Human plasma fatty acids and bile acids before total body irradiation for stem cell transplantation (LC-MS, negative mode)

Blood plasma was taken from patients about to undergo hematopoietic stem cell transplantation, three days before a fractionated 12 Gy course of total body irradiation. That irradiation is used to ablate the recipient's bone marrow. These samples are the baseline before irradiation. Negative ionisation suits acidic metabolites such as free fatty acids and conjugated bile acids.

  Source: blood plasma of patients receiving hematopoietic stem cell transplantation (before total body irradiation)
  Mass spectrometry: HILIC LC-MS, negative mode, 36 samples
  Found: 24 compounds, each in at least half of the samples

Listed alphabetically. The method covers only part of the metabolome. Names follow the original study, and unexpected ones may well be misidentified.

name	found in
Deoxycholic acid	18/36
FA 14:0	34/36
FA 16:0	36/36
FA 17:1	36/36
FA 18:0	36/36
FA 18:1	36/36
FA 18:2	36/36
FA 18:3	36/36
FA 20:1	36/36
FA 20:3	36/36
FA 20:4	36/36
FA 20:5	36/36
FA 22:6	36/36
FA 24:0	36/36
Glycochenodeoxycholic acid sulfate	34/36
Glycoursodeoxycholic acid	36/36
Hippuric acid	36/36
Phenylalanine	36/36
Phenylalanyl-phenylalanine	22/36
Taurochenodeoxycholic acid	35/36
Taurodeoxycholic acid	29/36
Tauroursodeoxycholic acid	28/36
Tryptophan	36/36
Uric acid	36/36

Most detected compounds are free fatty acids, ranging from myristic acid to polyunsaturated species such as arachidonic, eicosapentaenoic and docosahexaenoic acids. Glycine- and taurine-conjugated bile acids, including ursodeoxycholic acid conjugates, also appear, together with hippuric acid, a gut-microbial and dietary metabolite. Patients awaiting transplantation usually have hematological disease and prior therapy, which may shape these profiles.